## Sus scrofa Calmegin (CLGN)

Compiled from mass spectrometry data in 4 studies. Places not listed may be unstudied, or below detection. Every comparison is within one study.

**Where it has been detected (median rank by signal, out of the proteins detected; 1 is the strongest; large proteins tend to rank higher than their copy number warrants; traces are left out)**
- endometrium | rank 160 of 5100 (1 study)
- pancreatic ductal organoids | rank 460 of 8300 (1 study)
- pancreas | rank 3800 of 6500 (2 studies, 3400 to 4200)